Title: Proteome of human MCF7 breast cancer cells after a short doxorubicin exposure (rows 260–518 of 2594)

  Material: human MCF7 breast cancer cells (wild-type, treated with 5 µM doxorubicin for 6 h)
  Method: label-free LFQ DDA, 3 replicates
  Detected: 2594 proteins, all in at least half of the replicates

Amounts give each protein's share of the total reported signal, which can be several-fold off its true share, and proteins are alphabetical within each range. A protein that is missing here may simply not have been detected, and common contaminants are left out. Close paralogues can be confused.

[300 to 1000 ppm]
  ACADVL [P49748]
  ACO2 [Q99798]
  ACTN1 [P12814]
  ACTR2 [P61160]
  AGR2 [O95994]
  AHSA1 [O95433]
  AIFM1 [O95831]
  ALDH18A1 [P54886]
  ALYREF [Q86V81]
  ANP32B [Q92688]
  AP2A1 [O95782]
  APEX1 [P27695]
  ARCN1 [P48444]
  ARMT1 [Q9H993]
  ARPC1B [O15143]
  ARPC2 [O15144]
  ATP5PO [P48047]
  BLVRB [P30043]
  BOLA2 [Q9H3K6]
  BZW1 [Q7L1Q6]
  CAD [P27708]
  CANX [P27824]
  CAP1 [Q01518]
  CAPN1 [P07384]
  CAPNS1 [P04632]
  CAPZA1 [P52907]
  CAPZB [P47756]
  CCAR2 [Q8N163]
  CHD4 [Q14839]
  COMT [P21964]
  COPB2 [P35606]
  COPG1 [Q9Y678]
  CORO1B [Q9BR76]
  COX5A [P20674]
  CRIP2 [P52943]
  CSDE1 [O75534]
  CTNNA1 [P35221]
  DARS1 [P14868]
  DCTPP1 [Q9H773]
  DDX1 [Q92499]
  DDX17 [Q92841]
  DDX21 [Q9NR30]
  DDX6 [P26196]
  DECR1 [Q16698]
  DHX15 [O43143]
  DPP3 [Q9NY33]
  DSTN [P60981]
  ECHS1 [P30084]
  EEF1B2 [P24534]
  EFTUD2 [Q15029]
  EIF2A [Q9BY44]
  EIF2S1 [P05198]
  EIF2S3/EIF2S3B [P41091]
  EIF3A [Q14152]
  EIF3C/EIF3CL [Q99613]
  EIF4A3 [P38919]
  EIF4B [P23588]
  EIF4H [Q15056]
  ERH [P84090]
  ERP29 [P30040]
  ESYT1 [Q9BSJ8]
  ETFA [P13804]
  ETFB [P38117]
  EXOSC2 [Q13868]
  EZR [P15311]
  FKBP3 [Q00688]
  FUBP1 [Q96AE4]
  FUBP3 [Q96I24]
  FUS [P35637]
  GARS1 [P41250]
  GDI1 [P31150]
  GFPT1 [Q06210]
  GLO1 [Q04760]
  GLUD1 [P00367]
  GMPS [P49915]
  GNB2 [P62879]
  GOT1 [P17174]
  GSN [P06396]
  GSPT1 [P15170]
  GTF2I [P78347]
  H2AC6/H2AC25/H2AC4 [Q93077]
  HADHB [P55084]
  HDLBP [Q00341]
  HINT1 [P49773]
  HMGB3 [O15347]
  HNRNPAB [Q99729]
  HNRNPDL [O14979]
  HNRNPH3 [P31942]
  HNRNPUL2 [Q1KMD3]
  HSD17B10 [Q99714]
  HSD17B4 [P51659]
  HYOU1 [Q9Y4L1]
  IARS1 [P41252]
  IMPDH2 [P12268]
  IPO4 [Q8TEX9]
  KHDRBS1 [Q07666]
  KHSRP [Q92945]
  KIF5B [P33176]
  KPNA2 [P52292]
  KYNU [Q16719]
  LAP3 [P28838]
  LGALS1 [P09382]
  LRRC59 [Q96AG4]
  LXN [Q9BS40]
  MACROH2A1 [O75367]
  MAP4 [P27816]
  MAPRE1 [Q15691]
  MCM4 [P33991]
  MCM5 [P33992]
  MDH1 [P40925]
  MYH14 [Q7Z406]
  NACA [E9PAV3]
  NANS [Q9NR45]
  NAP1L1 [P55209]
  NPEPPS [P55786]
  NQO1 [P15559]
  OLA1 [Q9NTK5]
  OTUB1 [Q96FW1]
  PAFAH1B3 [Q15102]
  PAK2 [Q13177]
  PARP1 [P09874]
  PCBP2 [Q15366]
  PHB1 [P35232]
  PHGDH [O43175]
  PPA1 [Q15181]
  PPP1CA [P62136]
  PRDX5 [P30044]
  PRMT1 [Q99873]
  PRPF19 [Q9UMS4]
  PSAP [P07602]
  PSMA3 [P25788]
  PSMA4 [P25789]
  PSMA5 [P28066]
  PSMA6 [P60900]
  PSMA7 [O14818]
  PSMB1 [P20618]
  PSMB2 [P49721]
  PSMB4 [P28070]
  PSMB5 [P28074]
  PSMC1 [P62191]
  PSMC2 [P35998]
  PSMC3 [P17980]
  PSMC4 [P43686]
  PSMC5 [P62195]
  PSMC6 [P62333]
  PSMD1 [Q99460]
  PSMD11 [O00231]
  PSMD2 [Q13200]
  PSMD3 [O43242]
  PSMD6 [Q15008]
  PSME2 [Q9UL46]
  PTGES3 [Q15185]
  PYGB [P11216]
  RAB11B/RAB11A [Q15907]
  RAB14 [P61106]
  RAB6A/RAB6B [P20340]
  RAB7A [P51149]
  RAC1/RAC3 [P63000]
  RANBP1 [P43487]
  RARS1 [P54136]
  RBM14 [Q96PK6]
  RCC2 [Q9P258]
  RNH1 [P13489]
  RPL10 [P27635]
  RPL11 [P62913]
  RPL13A [P40429]
  RPL14 [P50914]
  RPL15 [P61313]
  RPL17 [P18621]
  RPL18 [Q07020]
  RPL19 [P84098]
  RPL21 [P46778]
  RPL22 [P35268]
  RPL23 [P62829]
  RPL23A [P62750]
  RPL24 [P83731]
  RPL26L1 [Q9UNX3]
  RPL27A [P46776]
  RPL30 [P62888]
  RPL31 [P62899]
  RPL32 [P62910]
  RPL35 [P42766]
  RPL36 [Q9Y3U8]
  RPL9 [P32969]
  RPLP1 [P05386]
  RPN1 [P04843]
  RPS10 [P46783]
  RPS15 [P62841]
  RPS17 [P08708]
  RPS19 [P39019]
  RPS21 [P63220]
  RPS25 [P62851]
  RPS27 [P42677]
  RPS27A/UBA52/UBB/… [P62979]
  RPS28 [P62857]
  RPS5 [P46782]
  RRBP1 [Q9P2E9]
  RTCB [Q9Y3I0]
  RUVBL1 [Q9Y265]
  RUVBL2 [Q9Y230]
  SARS1 [P49591]
  SDHA [P31040]
  SEPTIN9 [Q9UHD8]
  SF3B2 [Q13435]
  SFN [P31947]
  SLC25A3 [Q00325]
  SLC3A2 [P08195]
  SMARCA5 [O60264]
  SNRPD1 [P62314]
  SOD1 [P00441]
  SPTAN1 [Q13813]
  SPTBN1 [Q01082]
  SRP72 [O76094]
  SRSF1 [Q07955]
  SRSF2 [Q01130]
  SRSF3 [P84103]
  SRSF7 [Q16629]
  ST13/ST13P5 [P50502]
  STARD10 [Q9Y365]
  STAT1 [P42224]
  SUPT16H [Q9Y5B9]
  TFRC [P02786]
  TMPO [P42166]
  TOP2A [P11388]
  TPD52L2 [O43399]
  TPM3 [P06753]
  TPT1 [P13693]
  TRAP1 [Q12931]
  TXNDC5 [Q8NBS9]
  UBE2N [P61088]
  UGGT1 [Q9NYU2]
  UPF1 [Q92900]
  UQCRC1 [P31930]
  UQCRC2 [P22695]
  USP14 [P54578]
  USP5 [P45974]
  VARS1 [P26640]
  VDAC1 [P21796]
  WARS1 [P23381]
  XPO1 [O14980]
  YBX1 [P67809]
  YWHAH [Q04917]

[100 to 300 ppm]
  BAG3 [O95817]
  CDK1 [P06493]
  COX4I1 [P13073]
  ECH1 [Q13011]
  EIF3E [P60228]
  GNAS [Q5JWF2]
  GOT2 [P00505]
  NAPA [P54920]
  PFKL [P17858]
  PSMD14 [O00487]
  PSMD5 [Q16401]
  PUF60 [Q9UHX1]
  RNPEP [Q9H4A4]
  SRRM2 [Q9UQ35]
  STMN1 [P16949]
  U2AF2 [P26368]
  UNC45A [Q9H3U1]